## Pseudomonas putida PP_3156 – Universal stress protein family

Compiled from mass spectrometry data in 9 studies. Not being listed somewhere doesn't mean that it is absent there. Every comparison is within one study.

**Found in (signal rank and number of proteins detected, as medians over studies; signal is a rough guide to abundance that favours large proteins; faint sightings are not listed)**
- cultured cells [no. 1200 of 2000 (9 studies, middle half 1000 to 1300)]

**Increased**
- glucose with acetate vs glucose alone [Pseudomonas putida KT2440 wild-type strain cultures]: 13x (n=3)
- 24 h vs 8 h in deepwell plates [Pseudomonas putida KT2440 engineered strain 2595]: 7.7x (n=3)
- 48 h vs 8 h in deepwell plates [Pseudomonas putida KT2440 engineered strain 2595]: 5.3x (n=3)
- 24 h vs 8 h in tubes [Pseudomonas putida KT2440 engineered strain 2595]: 6.1x (n=3)
- 48 h vs 8 h in tubes [Pseudomonas putida KT2440 engineered strain 2595]: 11x (n=3)

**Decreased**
- gacA deletion vs parent strain [engineered Pseudomonas putida KT2440 strain 2162 cells]: 1.8x (n=4)
- 0.5 uM PQQ vs DMSO, start-phase culture [Pseudomonas putida KT2440 cells]: 1.6x (n=4)
- 50 uM PQQ vs DMSO, start-phase culture [Pseudomonas putida KT2440 cells]: 2.3x (n=4)